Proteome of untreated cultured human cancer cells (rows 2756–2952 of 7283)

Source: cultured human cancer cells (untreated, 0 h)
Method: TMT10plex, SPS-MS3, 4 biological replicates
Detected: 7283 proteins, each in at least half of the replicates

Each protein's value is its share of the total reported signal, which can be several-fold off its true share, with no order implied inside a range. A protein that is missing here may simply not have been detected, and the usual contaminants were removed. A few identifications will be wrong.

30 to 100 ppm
AAMP; ACTB; ADAM10; AKT1S1; ANKRD40; AP1M1; ARFGAP1; ASH1L; ASPSCR1; ATP6V1D; B2M; BARGIN; BCAT1; BLVRA; BPNT2.
BRD7; BROX; BSG; C11orf68; CAPN2; CC2D1B; CDC27; CDK5; CEP135; CEP43; CEP78; CHEK2; CNOT2; COX7A2L; CPPED1.
CRELD1; CUL7; CXXC1; CYC1; DAG1; DCAF7; DCTPP1; DDX41; DIAPH2; DIMT1; DST; DTNBP1; DYNC1LI2; EIF2D; ELFN1.
ENDOG; ENOPH1; EXOC3; EXOSC6; FAF2; FARP2; FKBP15; FKBP7; FLOT1; GALK1; GGCT; GGH; GMDS; GMPR2; GNAS.
GOSR1; H2AX/H2AC1; H3-3A/H3-5; HAUS1; HBS1L; HMG20B; HMGCS1; HSPA13; IGBP1; ILK; IMPA1; INSR; IPO4; ITCH; JMJD1C.
KAT7; KAT8; KCMF1; KHDC4; KIF27; KIF3B; KLC4; KRAS; KYAT3; LENG8; LIN28B; LRRC57; MASTL; MCRS1; MED4.
MIA2; MMUT; MOB1B/MOB1A; MPHOSPH8; MRPL32; MRPL37; MRPL44; MRPL51; MSH3; MYCBP; NCAPD3; NDUFB9; NDUFS2; NEK7; NFS1.
NMRAL1; NOA1; NOP10; NOPCHAP1; NSA2; NSD3; NSMCE3; NUMBL; NUP58; NUTF2; OTUD6B; PDF; PDXDC1; PFKFB2; PHF23.
PIAS4; PIK3C2A; PIP4K2C; POLR1C; POLR2J/POLR2J3/POLR2J2; POLR3E; POLR3F; PPOX; PPP2R1B; PRPF18; PRPSAP1; PRUNE1; PSMA4; PSMD4; PTBP3.
RALA; RBM8A; RBPMS2; REPIN1; RGS3; RNF138; RNF181; RNF25; RPLP1; RPS6KB1; RPUSD2; RSL24D1; SARM1; SCO2; SDF2L1.
SEPHS1; SMC5; SNCG; SNRPC; SNUPN; SNX1; SPTLC1; SQSTM1; SSNA1; STC2; STXBP1; SYNRG; TACC2; TCF25; TELO2.
THAP12; THOC7; TRIP13; TRIP4; TSN; TSPYL1; TUT4; TUT7; UBE2T; UBL4A; UROD; USP36; VAC14; VBP1; VGF.
VPS33B; VPS51; WDR44; WDR77; WTAP; XPO7; YRDC; YTHDC1; YWHAQ; ZBTB11; ZC3H7A; ZFP36L2; ZFP91; ZNF384; ZNF385A.
ZNF512B; ZNF622.